**Mus musculus Ocrl Inositol polyphosphate 5-phosphatase OCRL [Q6NVF0]**

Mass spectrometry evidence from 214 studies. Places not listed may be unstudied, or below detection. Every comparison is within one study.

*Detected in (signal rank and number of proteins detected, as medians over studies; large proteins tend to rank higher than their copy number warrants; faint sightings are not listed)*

thalamus — no. 1300 of 8800 (1 study)
primary neurons — no. 1900 of 9200 (1 study)
hypothalamus — no. 1700 of 6200 (6 studies, 1100 to 1900)
glomeruli — no. 2200 of 9700 (1 study)
prefrontal cortex — no. 1700 of 5600 (4 studies, 1200 to 3300)
midbrain — no. 1800 of 5100 (1 study)
mini-oocytes — no. 2000 of 6000 (1 study)
cerebral cortex — no. 2000 of 6500 (10 studies, middle half 1400 to 2200)
nucleus accumbens — no. 1900 of 5400 (1 study)
brain — no. 2100 of 5800 (34 studies, middle half 1700 to 2600)
pancreatic islets — no. 2300 of 5900 (5 studies, 1800 to 2900)
cortex — no. 2000 of 4200 (1 study)
dentate gyrus — no. 2100 of 4700 (1 study)
hippocampus — no. 2100 of 4500 (30 studies, middle half 1700 to 2300)
lung fibroblasts — no. 2600 of 7100 (1 study)
forebrain — no. 2800 of 7600 (1 study)
calvarial osteoblasts — no. 2200 of 4800 (1 study)
ovary — no. 2800 of 7900 (1 study)
retina — no. 2400 of 5400 (6 studies, 1900 to 3400)
striatum — no. 2500 of 5700 (7 studies, 1400 to 3500)
podocytes — no. 2900 of 7400 (1 study)
olfactory bulb — no. 2400 of 5200 (2 studies, 2100 to 2800)
neural retina — no. 2700 of 6200 (2 studies, 2400 to 3000)
iKras PDAC cells — no. 2400 of 5100 (1 study)
frontal cortex — no. 2500 of 5400 (2 studies, 2400 to 2600)
dorsal root ganglion — no. 3000 of 7900 (3 studies, 1800 to 4100)
reticulocytes — no. 1700 of 2500 (1 study)
cortical GFP-negative cells — no. 2100 of 3200 (1 study)
corpus callosum — no. 2700 of 5100 (2 studies, 2300 to 3000)
preosteoclasts — no. 2800 of 5600 (1 study)
aorta — no. 2600 of 4600 (2 studies, 2100 to 3000)
cultured hippocampal neurons — no. 2600 of 4400 (1 study)
ventral tegmental area — no. 2200 of 3200 (1 study)
hippocampal neurons — no. 3300 of 7300 (2 studies, 3000 to 3700)
GT1-7 cells — no. 2400 of 3700 (1 study)
pancreas — no. 3600 of 7900 (1 study)
cerebellum — no. 3200 of 6300 (6 studies, 1300 to 3600)
MIN6 cells — no. 3700 of 8300 (1 study)
cancer-associated fibroblasts — no. 3000 of 5500 (1 study)
B16-F10 cells — no. 3600 of 7400 (1 study)
inhibitory forebrain neurons — no. 2600 of 3800 (1 study)
mast cells — no. 3400 of 6600 (1 study)
cortical astrocytes — no. 3400 of 6500 (1 study)
thoracic aorta — no. 3800 of 7900 (1 study)
embryo head — no. 3700 of 7400 (1 study)
kidney — no. 4000 of 8200 (3 studies, 3800 to 4400)
heart left ventricle — no. 3100 of 5000 (1 study)
blood progenitor cells — no. 4200 of 8300 (1 study)
cortical neurons — no. 3700 of 6500 (4 studies, 1100 to 4600)
embryonic fibroblasts — no. 3900 of 6900 (9 studies, middle half 3200 to 4200)
skin fibroblasts — no. 3400 of 5400 (1 study)
fibroblasts — no. 4200 of 7900 (1 study)
primary myoblasts — no. 3600 of 6000 (1 study)
paw skin — no. 3900 of 6900 (2 studies, 3700 to 4200)
kidney glomerulus — no. 4500 of 8800 (1 study)
anterior presomitic mesoderm — no. 4200 of 7800 (1 study)
somites — no. 4200 of 7800 (1 study)
MH22a cells — no. 3800 of 6300 (1 study)
lung tumor — no. 3600 of 5500 (1 study)
cultured microglia — no. 4100 of 7000 (1 study)
liver sinusoidal endothelial cells — no. 4000 of 6500 (1 study)
sciatic nerve — no. 4100 of 7000 (3 studies, 3900 to 5000)
heart — no. 3900 of 6200 (2 studies, 3600 to 4100)
bone marrow-derived macrophages — no. 3900 of 6400 (4 studies, 3200 to 4300)
tenocytes — no. 3900 of 6200 (1 study)
lung — no. 4200 of 7000 (9 studies, middle half 3200 to 4400)
bone marrow inflammatory monocytes — no. 4100 of 6700 (1 study)
ML-1 cells — no. 4200 of 7000 (1 study)
CD8+ T cells — no. 4500 of 7700 (1 study)
CGR8 cells — no. 4000 of 6000 (1 study)
hepatoma cells — no. 4800 of 8600 (1 study)
peritoneal macrophages — no. 4300 of 6800 (1 study)
spleen — no. 4700 of 7900 (4 studies, 4200 to 5500)
spinal cord stem cell cultures — no. 4700 of 7700 (1 study)
liver — no. 5000 of 8900 (3 studies, 3800 to 5900)
colon epithelial cells — no. 4700 of 7700 (1 study)
gonadal white adipocytes — no. 4700 of 7600 (1 study)
testis — no. 5000 of 8600 (1 study)
splenic red pulp macrophages — no. 4400 of 6400 (1 study)
embryonic stem cells — no. 4700 of 7200 (4 studies, 4200 to 4800)
IMG microglial cells — no. 5000 of 8300 (1 study)
spermatogonia — no. 4700 of 7300 (1 study)
stomach — no. 4900 of 7700 (3 studies, 4300 to 4900)
C2C12 cells — no. 4800 of 7200 (1 study)
subcutaneous adipose tissue — no. 5300 of 8700 (1 study)
large intestine — no. 4900 of 7300 (1 study)
neuroblastoma tumor — no. 5200 of 8200 (2 studies, 4100 to 6300)
visceral adipose tissue — no. 5400 of 8700 (1 study)
posterior presomitic mesoderm — no. 5000 of 7400 (1 study)
colon — no. 5900 of 9400 (2 studies, 5700 to 6100)
Hepa 1-6 cells — no. 5400 of 7800 (1 study)
spinal cord macrophages — no. 5800 of 8400 (1 study)

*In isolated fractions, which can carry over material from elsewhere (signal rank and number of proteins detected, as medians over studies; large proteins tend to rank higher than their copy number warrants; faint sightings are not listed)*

8661 pancreatic cancer cells, culture medium — no. 590 of 2600 (1 study)
cerebral cortex, synaptoneurosomes — no. 1200 of 8600 (1 study)
9091 pancreatic cancer cells, culture medium — no. 730 of 2700 (1 study)

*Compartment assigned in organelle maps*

cytoplasm — liver

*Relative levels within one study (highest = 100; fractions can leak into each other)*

brain 100, kidney 31, liver 18
brain 100, kidney 35, liver 34
brain 100, small intestine 52, subcutaneous white adipose tissue 44, lung 44, down to gonadal adipose tissue 31
dorsal root ganglion 100, dorsal spinal cord 64, paw skin 34, sciatic nerve 30

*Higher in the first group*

46C mouse embryonic stem cells | 2i + LIF medium vs serum + LIF medium | 2.2x (n=2)
cytoplasmic fraction of livers from 3-month-old C57BL/6 mice | hepatocyte-specific Atg7 knockout vs control | 2.4x
right ventricle of mice | Pkp2 conditional knockout vs control | 1.4x (n=5)

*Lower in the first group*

FACS-sorted blood progenitor cells from mice | GATA-2 -77 enhancer mutant vs wild type | 1.5x (n=3)
cytoplasmic fraction of bone marrow cells from INR leukemic mice co-cultured with bone marrow endothelial cells | Compound 27 Elovl1 inhibitor (5 days) vs vehicle | 1.5x (n=3)
EpCAM+ colonic epithelial cells sorted from distal colon of C57BL/6 mice | wild-type C. rodentium-attached cells (6 dpi) vs uninfected | 1.4x (n=3)
EpCAM+ colonic epithelial cells sorted from distal colon of C57BL/6 mice | CRM12 C. rodentium-attached cells (6 dpi) vs uninfected | 1.3x (n=3)
mouse embryonic fibroblasts and early iPSC colonies during reprogramming with Yamanaka factors | CYLD-deficient vs wild-type, day 3 of reprogramming | 1.6x (n=3)
mouse embryonic fibroblasts and early iPSC colonies during reprogramming with Yamanaka factors | CYLD-deficient vs wild-type, day 4 of reprogramming | 1.6x (n=3)
mouse embryonic stem cells (E14TG2a) differentiated towards epiblast-like cells | 24 h of epiblast-like cell induction vs untreated | 2x (n=4)
mouse embryonic stem cells (E14TG2a) differentiated towards epiblast-like cells | 48 h of epiblast-like cell induction vs untreated | 2.6x (n=4)
mouse embryonic stem cells (E14TG2a) differentiated towards epiblast-like cells | 72 h of epiblast-like cell induction vs untreated | 2.1x (n=4)
mouse E14Tg2a embryonic stem cells | serum/LIF steady state vs 2iL ground state | quantified only in 2iL ground state (n=3)
mouse E14Tg2a embryonic stem cells | 2iL to serum/LIF for 1 day vs 2iL | quantified only in 2iL ground state (n=3)
mouse E14Tg2a embryonic stem cells | 2iL to serum/LIF for 7 days vs 2iL | quantified only in 2iL ground state (n=3)
cultured primary mouse mast cells | IgE and IL-33 vs untreated | 1.6x (n=4)
cultured primary mouse mast cells | IL-4 and IL-33 vs untreated | 1.5x (n=4)
allograft tumors of mouse melanoma cells grown in C57BL/6 mice | Ndufs4 knockout vs non-targeting control | 1.5x (n=4)
sorted male germ cells from mouse testis | early diplotene vs late pachytene spermatocytes | quantified only in Late pachytene (n=3)

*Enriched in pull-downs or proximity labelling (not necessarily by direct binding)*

anti-AP-2 alpha and control IgG immunoprecipitates from cerebellum of 8-week-old wild-type mice | AP-2 alpha immunoprecipitation vs control IgG immunoprecipitation | quantified only in AP-2 alpha IP (n=4)
streptavidin pull-downs from L3-L5 dorsal root ganglia of adult mice fed biotin water | Advillin-Cre TurboID vs Cre-negative control, both given biotin water | quantified only in TurboID neurons (n=8)
streptavidin pull-downs of TurboID-biotinylated proteins from hippocampus-cortex of adult C57BL/6J mice expressing TurboID in neurons after 5 days of biotin in drinking water | BIN1 isoform 1-TurboID vs cytosolic TurboID proximity labeling | 2x (n=9)
streptavidin pull-downs of TurboID-biotinylated proteins from mouse N2a neuroblastoma cells stably expressing TurboID, labelled with 50 µM biotin for 30 min | BIN1 isoform 1-TurboID vs cytosolic TurboID proximity labeling | 2.1x (n=3)
streptavidin pull-downs from striatum of adult mice with APEX2 expressed in dopaminergic neurons | APEX2 labeling vs APEX2-negative control | quantified only in Str APEX2 (n=4)

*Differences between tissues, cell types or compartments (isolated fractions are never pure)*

Mus musculus | isolated brain endothelial cells vs full brain tissue | 30x lower (n=4)
Mus musculus | cerebellum vs frontal cortex | 1.6x lower (n=8)
Mus musculus | GFP-positive interneurons vs GFP-negative cells, both from sham mice | 4x higher (n=6)
Mus musculus | dorsal spinal cord vs dorsal root ganglia | 1.5x lower (n=6)
Mus musculus | kidney vs brain | 3.3x lower (n=2)
Mus musculus | kidney vs brain | 2.9x lower (n=2)
Mus musculus nuclear extract | kidney vs liver, ZT10 | 2.4x higher (n=3)
Mus musculus | liver vs brain | 5.4x lower (n=2)
Mus musculus | liver vs brain | 3x lower (n=2)
Mus musculus nuclear extract | lung vs liver, ZT7 | 3.7x higher (n=3)
Mus musculus nuclear extract | lung vs liver, ZT10 | 2.6x higher (n=3)